DRT112 (Plastocyanin major isoform, chloroplastic) in Arabidopsis thaliana

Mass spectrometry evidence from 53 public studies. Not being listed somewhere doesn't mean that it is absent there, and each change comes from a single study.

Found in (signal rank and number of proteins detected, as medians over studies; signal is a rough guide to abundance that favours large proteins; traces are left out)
• leaf: #53 of 2600 (13 studies, middle half 27 to 300)
• seedling: #130 of 4800 (14 studies, middle half 96 to 320)
• shoot: #200 of 3100 (3 studies, 99 to 200)
• whole plant: #340 of 4900 (3 studies, 28 to 820)
• leaf epidermis (Arabidopsis thaliana with Fusarium graminearum): #490 of 3600 (1 study)
• leaf epidermis: #550 of 3700 (1 study)
• rosette: #540 of 2500 (5 studies, 40 to 1700)
• seed: #520 of 1400 (1 study)
• cell suspension culture: #1000 of 4800 (1 study)
• root: #2600 of 5400 (2 studies, 1100 to 4100)

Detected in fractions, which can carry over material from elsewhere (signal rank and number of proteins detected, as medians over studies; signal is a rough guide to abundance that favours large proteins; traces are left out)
• leaf apoplast, apoplastic fluid (Arabidopsis thaliana with Albugo laibachii): #27 of 2000 (1 study)
• shoot, thylakoids: #41 of 2600 (1 study)
• leaf, soluble fraction: #48 of 2000 (2 studies, 47 to 50)
• leaf apoplast, apoplastic fluid (Arabidopsis thaliana with Albugo candida): #51 of 2000 (1 study)
• leaf apoplast, apoplastic fluid: #46 of 1400 (2 studies, 26 to 66)
• leaf, thylakoid membranes: #59 of 1100 (3 studies, 53 to 71)
• cell suspension culture, soluble fraction: #290 of 6000 (1 study)
• leaf, chloroplasts: #210 of 1400 (1 study)
• leaf, apoplastic fluid: #230 of 1300 (1 study)
• hypocotyl, cytosol: #760 of 2900 (1 study)

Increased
• deg1 mutant vs wild type, normal light — leaves of 5-week-old Arabidopsis thaliana Col-0 plants — 4x (n=4)
• deg158 triple mutant vs wild type, normal light — leaves of 5-week-old Arabidopsis thaliana Col-0 plants — 3.3x (n=4)
• 72 h vs 48 h after imbibition — seeds of Arabidopsis thaliana Col-0 — 3.8x (n=3)
• 24 h white light vs 0 h (etiolated) — whole seedlings of Arabidopsis thaliana Col-0 grown 3 days in the dark — 2x (n=3)
• 72 h white light vs 0 h (etiolated) — whole seedlings of Arabidopsis thaliana Col-0 grown 3 days in the dark — 2x (n=3)
• 96 h white light vs 0 h (etiolated) — whole seedlings of Arabidopsis thaliana Col-0 grown 3 days in the dark — 1.8x (n=3)
• deg1 mutant vs wild type at 0 h — 15-day-old Arabidopsis thaliana Col-0 seedlings grown on MS agar with 1% sucrose — 1.8x (n=5)
• light-grown vs dark-grown — Arabidopsis thaliana cell suspension cultures — 3.3x (n=4)
• carbon starvation vs control with carbon — Arabidopsis thaliana Col-0 plants — 1.9x (n=4)

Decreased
• combined high light and chilling stress (72 h) vs control conditions, in Col-0 — rosette leaves of Arabidopsis thaliana Col-0 plants — 3.5x (n=3)
• iron deficiency vs control — rosette leaves of hydroponically grown Arabidopsis thaliana Col-0 plants — 1.7x (n=4)
• simultaneous copper and iron deficiency vs control — rosette leaves of hydroponically grown Arabidopsis thaliana Col-0 plants — 1.5x (n=4)
• cold (5 °C, 7 days) at low light vs 20 °C at standard light, both with dexamethasone — leaves of hydroponically grown Arabidopsis thaliana Col-0 wild-type plants — 2.4x
• pNHP2 line vs wild type — leaves of 28-day-old Arabidopsis thaliana plants — 1.7x (n=3)
• gun1-101 clpc1 double mutant (20 days) vs wild type (11 days) — seedlings of Arabidopsis thaliana Col-0 — 1.8x (n=3)
• 150 mM NaCl for 2 days vs untreated, in Col-0 — seedlings of Arabidopsis thaliana Col-0 — 2.3x (n=3)
• nitrogen starvation vs control with nitrogen — Arabidopsis thaliana Col-0 plants — 2.2x (n=4)
• nitrogen starvation vs control with nitrogen, in atg5 knockout — Arabidopsis thaliana plants — 3.5x (n=4)
• nitrogen starvation vs control with nitrogen, in atg7 knockout — Arabidopsis thaliana plants — 3.2x (n=4)
• nitrogen starvation vs control with nitrogen, in atg8 nine-gene mutant — Arabidopsis thaliana plants — 3.6x (n=4)

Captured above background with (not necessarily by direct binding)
• K48-linked tetraubiquitin pull-down vs monoubiquitin — pull-downs from leaves of four-week-old Arabidopsis thaliana plants 24 h after inoculation with Pseudomonas syringae pv. maculicola ES4326 — 3.2x (n=3)
• K48-linked tetraubiquitin pull-down vs monoubiquitin — pull-downs from leaves of four-week-old Arabidopsis thaliana plants 24 h after spraying with 0.5 mM salicylic acid — quantified only in K48 chains (n=3)